I79_004279 (Actin-related protein 2/3 complex subunit 3), Cricetulus griseus

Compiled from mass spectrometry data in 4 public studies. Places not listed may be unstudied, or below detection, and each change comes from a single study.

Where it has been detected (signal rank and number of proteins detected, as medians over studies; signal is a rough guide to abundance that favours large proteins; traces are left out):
- CHO-K1 cells [#980 of 5500 (1 study)]
- V79 cells [#1500 of 2200 (1 study)]
- CHO-K1GS cells [#3300 of 4700 (1 study)]

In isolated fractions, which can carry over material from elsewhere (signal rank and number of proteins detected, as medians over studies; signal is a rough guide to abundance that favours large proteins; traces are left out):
- CHO cells, subcellular fractions pooled [#920 of 4600 (1 study)]